Homo sapiens RBM15B (Putative RNA-binding protein 15B) (entries 1 to 211 of 422)

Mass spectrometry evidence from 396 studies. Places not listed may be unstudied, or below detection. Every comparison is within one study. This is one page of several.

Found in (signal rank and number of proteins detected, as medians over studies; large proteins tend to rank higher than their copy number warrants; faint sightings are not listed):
medulloblastoma tumor: #1300 of 8300 (1 study)
D283 Med cells: #1500 of 9600 (1 study)
colorectal tumor: #1600 of 10000 (1 study)
MAST109 cells: #1600 of 8700 (1 study)
Mast97 cells: #1700 of 8700 (1 study)
skull: #1300 of 5100 (1 study)
KCNR cells: #1800 of 8700 (1 study)
stem cell-derived islets: #1300 of 4700 (1 study)
brain organoids (Homo sapiens with Oropouche virus): #1400 of 5200 (1 study)
hESC-derived organoids: #1700 of 7200 (1 study)
VL-17A cells: #1600 of 6100 (1 study)
medulloblastoma: #1900 of 7700 (2 studies, 1300 to 2400)
PeTa cells: #1300 of 3700 (1 study)
iPSC-derived neural cells: #2000 of 8300 (1 study)
SNU-423 cells: #1800 of 6600 (1 study)
iPSC-derived neuronal cells: #2000 of 7600 (1 study)
vertebra: #1800 of 5700 (1 study)
pelvis: #1800 of 5400 (1 study)
LNCaP AI cells: #2000 of 6700 (1 study)
fibroblasts (Homo sapiens with Human betaherpesvirus 5): #2000 of 6900 (1 study)
iPSC-derived dopaminergic neurons: #2300 of 8800 (1 study)
OV231 cells: #2200 of 7200 (1 study)
cardiac fibroblasts: #1600 of 3900 (1 study)
KBM-7 cells: #2300 of 7500 (1 study)
Kasumi-1 cells: #1500 of 3000 (1 study)
HFFF-TERT fibroblasts (Homo sapiens with human cytomegalovirus): #2200 of 5800 (1 study)
1321N1 cells: #3000 of 11000 (1 study)
diffuse intrinsic pontine glioma cells: #1500 of 2600 (1 study)
cortical plate: #1500 of 2600 (1 study)
T-ALL cells: #2500 of 7500 (1 study)
proximal tubular epithelial cells: #2300 of 6400 (1 study)
NB1 cells: #2700 of 8300 (2 studies, 1800 to 3600)
Flp-In T-REx 293 cells: #2700 of 8300 (1 study)
neural progenitor cells: #2500 of 7300 (3 studies, 2300 to 3300)
BT-20 cells: #2700 of 8100 (1 study)
MEL202 R625G-DEG cells: #2700 of 7900 (1 study)
iPSC-derived cardiac cells: #2600 of 6800 (1 study)
cancer cell lines: #2700 of 7300 (1 study)
cortical organoids: #2500 of 6100 (1 study)
blastocyst: #2400 of 5800 (1 study)
Hep3B2.1-7 cells: #2600 of 6600 (1 study)
ventricular zone: #1600 of 2600 (1 study)
embryonic stem cells: #2700 of 6900 (5 studies, 2000 to 3000)
22Rv1 cells: #2600 of 6300 (4 studies, 1900 to 3100)
N/TERT-1 keratinocytes: #2800 of 6900 (1 study)
TIG-3 cells: #2800 of 6700 (1 study)
pluripotent stem cell-derived neurons: #2100 of 4100 (1 study)
MOLT-4 cells: #2500 of 5600 (2 studies, 2300 to 2800)
neural stem cells: #3100 of 8400 (2 studies, 3000 to 3200)
skin tumor: #2700 of 6500 (1 study)
SEM cells: #3100 of 8100 (1 study)
Huh7 cells (Homo sapiens with MERS coronavirus): #2900 of 6900 (1 study)
Caco-2 cells (Homo sapiens with Severe acute respiratory syndrome coronavirus 2): #2400 of 4900 (1 study)
ARPE-19 cells: #3200 of 8300 (1 study)
VCaP cells: #3000 of 7100 (1 study)
293T cells: #3100 of 7600 (1 study)
stem cell-derived cerebral organoids: #2700 of 5600 (1 study)
293T cells (Homo sapiens with Severe acute respiratory syndrome coronavirus 2): #3100 of 7600 (1 study)
lung tumor: #3000 of 6800 (2 studies, 2800 to 3200)
Huh7 cells (Homo sapiens with Severe acute respiratory syndrome coronavirus 2): #3200 of 7600 (1 study)
cerebral organoids: #3000 of 6800 (5 studies, 2000 to 4100)
SH-SY5Y cells: #3300 of 8000 (10 studies, middle half 3100 to 4100)
lentoid bodies: #3400 of 8700 (1 study)
Hs 578T cells: #2800 of 5800 (1 study)
SK-OV-3 cells: #2300 of 3900 (1 study)
lung: #3600 of 9800 (2 studies, 3100 to 4200)
induced pluripotent stem cells: #3300 of 7800 (12 studies, middle half 2400 to 4200)
skin fibroblasts: #3200 of 7300 (2 studies, 1200 to 5200)
OVCAR-3 cells: #3500 of 8700 (2 studies, 2800 to 4200)
foreskin fibroblasts: #3600 of 9000 (1 study)
mesenchymal stem cells: #3200 of 7200 (2 studies, 2500 to 3900)
neurons: #2900 of 5800 (1 study)
SaOS-2 cells: #2800 of 5400 (2 studies, 2100 to 3500)
AML cells: #3100 of 6600 (1 study)
kidney organoids: #2400 of 3800 (2 studies)
A2780 cells: #3400 of 7600 (2 studies, 2900 to 3800)
pancreatic cancer cells: #3100 of 6300 (3 studies, 2300 to 4600)
HL-60 cells: #3000 of 5900 (1 study)
Jurkat cells: #3200 of 6700 (10 studies, middle half 2500 to 3800)
PSN1 cells: #3700 of 8900 (1 study)
BT-474 cells: #3500 of 8000 (2 studies, 3400 to 3600)
HEK293T cells: #3300 of 7000 (23 studies, middle half 2800 to 3500)
induced neurons: #3400 of 7600 (3 studies, 3100 to 3500)
CD4+ T cells: #3400 of 7700 (2 studies, 1800 to 5100)
lung adenocarcinoma cells: #3300 of 7100 (2 studies, 2200 to 4400)
K562 cells: #3400 of 7700 (7 studies, 1300 to 5500)
JeKo-1 cells: #2900 of 5500 (1 study)
T-REx-293 cells: #3700 of 8900 (1 study)
EA.hy926 cells: #3500 of 7900 (2 studies, 2600 to 4400)
A375 cells: #3500 of 8000 (3 studies, 2300 to 4400)
HT-1080 cells: #3700 of 8500 (2 studies, 3000 to 4400)
valve interstitial cells: #3500 of 7600 (1 study)
pluripotent stem cells: #3000 of 5600 (1 study)
Merkel cell carcinoma xenograft tumor (Homo sapiens with Mus musculus): #4100 of 11000 (1 study)
HEK293T cells (Homo sapiens with Severe acute respiratory syndrome coronavirus 2): #2900 of 5200 (1 study)
RC-K8 cells: #3600 of 7800 (1 study)
SU.86.86 cells: #3600 of 7900 (1 study)
iPSC-derived neurons: #3600 of 8100 (3 studies, 1900 to 4300)
LM2 cells: #3500 of 7400 (1 study)
SW1463 cells: #3800 of 8600 (1 study)
LS180 cells: #4200 of 11000 (1 study)
double-positive cells: #3100 of 5800 (1 study)
JJN-3 cells: #3800 of 8400 (1 study)
TEX cells: #3400 of 6800 (1 study)
OCI-Ly1 cells: #3600 of 7900 (1 study)
HepG2 cells: #3600 of 7800 (11 studies, middle half 2700 to 4900)
Huh7 cells (Homo sapiens with SARS coronavirus): #3300 of 6500 (1 study)
prostate cancer cells: #3800 of 8400 (2 studies, 3400 to 4200)
LNCaP cells: #3300 of 6300 (5 studies, 2600 to 4500)
HFFF2 cells: #3400 of 6700 (1 study)
THP-1 cells: #3100 of 5400 (4 studies, 2100 to 4400)
iPSC-derived endothelial cells: #3400 of 6700 (1 study)
KM12 cells: #3100 of 5500 (2 studies, 2800 to 3400)
U2OS cells: #3600 of 7500 (6 studies, 2600 to 4100)
low-grade serous ovarian carcinoma cell lines: #3100 of 5500 (1 study)
NALM-6 cells: #3800 of 8100 (1 study)
fibroblasts: #3600 of 7300 (3 studies, 2800 to 4000)
NBL-S cells: #2700 of 3900 (1 study)
HCCLM3 cells: #3300 of 5800 (1 study)
BT-549 cells: #3600 of 7200 (2 studies, 3500 to 3800)
PEO1 cells: #3400 of 6300 (1 study)
OV81.2 cells: #3600 of 7200 (1 study)
PANC-1 cells: #3800 of 7800 (3 studies, 2100 to 5100)
glioma stem cells: #4000 of 8500 (2 studies, 3300 to 4700)
DLD-1 cells: #4200 of 9300 (2 studies, 4100 to 4300)
breast tumor: #3000 of 4600 (1 study)
breast: #3400 of 5900 (1 study)
kidney tubular epithelial cells: #4200 of 9200 (1 study)
KYSE-270 cells: #4000 of 8300 (1 study)
HPAC cells: #3500 of 6100 (1 study)
iPSC-derived cardiomyocytes: #3600 of 6500 (3 studies, 3500 to 4500)
peripheral blood AML blasts: #3300 of 5500 (1 study)
iPSC-derived retinal pigment epithelium: #3900 of 7600 (1 study)
THP-1 macrophages (Homo sapiens with Vaccinia virus): #3800 of 7200 (1 study)
SNU-C5 cells (Homo sapiens with Escherichia coli): #4200 of 9100 (1 study)
T47D cells: #3700 of 6900 (1 study)
HT-29 cells: #4000 of 8000 (4 studies, 2300 to 4700)
LS174T cells: #3500 of 6000 (1 study)
TT cells: #4000 of 8100 (1 study)
tumor: #3600 of 6200 (1 study)
mobilized peripheral blood CD34+ cells: #4100 of 8300 (1 study)
SNU-C5 cells: #4000 of 8000 (1 study)
trophectoderm-like cells: #4200 of 8600 (1 study)
Ishikawa cells: #3700 of 6800 (1 study)
craniopharyngioma: #3300 of 5300 (1 study)
skin: #3300 of 5200 (1 study)
DKFZ-BT66 cells: #3500 of 5700 (1 study)
COR-L24 cells: #4200 of 8500 (1 study)
NCI-H292 cells: #3500 of 6000 (1 study)
MRC-5 cells (Homo sapiens with Simian adenovirus Y25 with Severe acute respiratory syndrome coronavirus 2): #3500 of 5900 (1 study)
GAMG cells: #3900 of 7000 (2 studies, 3500 to 4300)
Ewing sarcoma xenograft tumors (Homo sapiens with Mus musculus): #3500 of 5600 (1 study)
HEK293 cells: #3900 of 7200 (21 studies, middle half 3200 to 4200)
MDA-MB-468 cells: #4800 of 11000 (1 study)
MRC-5 cells: #3600 of 5900 (1 study)
KM12L4a cells: #3500 of 5600 (1 study)
Calu-3 cells (Homo sapiens with Severe acute respiratory syndrome coronavirus 2): #4000 of 7400 (2 studies, 3200 to 4800)
pancreas: #3400 of 5500 (2 studies, 2800 to 4100)
DKFZ-BT40 cells: #3500 of 5600 (1 study)
iPSC-derived astrocytes (Homo sapiens with JC polyomavirus): #4100 of 7600 (1 study)
fibroblasts (Homo sapiens with Murine respirovirus): #4000 of 7300 (1 study)
MCF7 cells: #4200 of 7900 (8 studies, middle half 3800 to 4800)
lymphoma cell lines: #4500 of 9100 (1 study)
SK-MEL-28 cells: #4900 of 11000 (1 study)
MD55A3 cells: #4100 of 7700 (1 study)
hTERT RPE-1 cells: #4100 of 7800 (2 studies, 3200 to 5000)
THP-1 macrophages: #3700 of 6300 (2 studies, 3700 to 3800)
cultured breast cell line: #3900 of 6900 (1 study)
peripheral blood mononuclear cells: #3500 of 5500 (2 studies, 3100 to 3900)
Huh7 cells: #4100 of 7600 (7 studies, 2900 to 6300)
SW480 cells: #4300 of 7900 (5 studies, 3100 to 4700)
NCI-H660 cells: #4700 of 9500 (1 study)
NCI-H1568 cells: #4100 of 7200 (1 study)
IMR-90 cells: #4200 of 7500 (1 study)
naive T cells: #3500 of 5400 (1 study)
bone marrow plasma cells: #3700 of 5900 (1 study)
articular chondrocytes: #4100 of 7200 (1 study)
MCF10A cells: #4100 of 7300 (4 studies, 4000 to 4300)
U937 cells: #4000 of 6800 (2 studies, 3900 to 4200)
CD34+ hematopoietic stem/progenitor cells: #4100 of 7000 (1 study)
SW620 cells: #4200 of 7300 (2 studies, 4100 to 4300)
iPSC-derived astrocytes: #4100 of 6900 (3 studies, 3400 to 4100)
HUVEC: #4500 of 8500 (3 studies, 3600 to 4700)
midbrain organoids: #3900 of 6300 (1 study)
RKO cells: #4100 of 7000 (5 studies, 1600 to 4800)
NCI-H929 cells: #4600 of 8500 (1 study)
bone marrow mesenchymal stem cells: #4200 of 7100 (1 study)
HFFF-TERT fibroblasts (Homo sapiens with Vaccinia virus): #4100 of 6900 (2 studies, 4000 to 4300)
embryoid bodies: #4200 of 7200 (1 study)
retinal pigment epithelium: #4200 of 7100 (1 study)
DAOY cells: #4200 of 7000 (1 study)
MM.1S cells: #4200 of 7000 (3 studies, 3700 to 4500)
MIA PaCa-2 cells: #4200 of 7000 (3 studies, 2400 to 4600)
LS1034 cells: #4500 of 7900 (1 study)
LGG275 astrocytoma cells: #3700 of 5300 (1 study)
RS4;11 cells: #3900 of 5800 (1 study)
BE(2)-C cells: #4400 of 7400 (1 study)
HFFF2 cells (Homo sapiens with Human betaherpesvirus 5): #4200 of 6800 (1 study)
placenta barrier model: #4300 of 7200 (1 study)
A549 cells (Homo sapiens with Influenza A virus): #4800 of 8800 (2 studies, 3600 to 6000)
HAP1 cells: #4300 of 7100 (7 studies, 3400 to 5100)
osteosarcoma cells: #4300 of 7100 (1 study)
1BR3-hTERT cells: #4400 of 7400 (1 study)
K029A cells: #4200 of 6600 (1 study)
U-87 MG cells: #4600 of 7900 (2 studies, 4200 to 5000)
MV4-11 cells: #4400 of 7400 (3 studies, 3100 to 5100)
A549 cells: #4600 of 8100 (8 studies, middle half 4000 to 4900)
leukemic stem/progenitor cells: #4600 of 7800 (1 study)
U1 cells (Homo sapiens with Human immunodeficiency virus 1): #4200 of 6400 (1 study)
induced hepatocytes: #4000 of 5900 (1 study)
peripheral blood leukemia cells: #4000 of 5800 (1 study)